# Candida albicans YPT1 (Rab family GTPase)

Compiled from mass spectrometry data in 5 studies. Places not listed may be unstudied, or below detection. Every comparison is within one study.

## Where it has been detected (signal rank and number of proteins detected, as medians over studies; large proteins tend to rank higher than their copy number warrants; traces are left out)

cultured cells; no. 960 of 3600 (3 studies, 590 to 960)
bone marrow-derived macrophages (Mus musculus with Candida albicans); no. 2800 of 9300 (1 study)

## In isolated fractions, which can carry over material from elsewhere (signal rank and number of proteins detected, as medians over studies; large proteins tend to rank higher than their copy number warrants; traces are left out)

cultured cells, mitochondria; no. 480 of 2000 (1 study)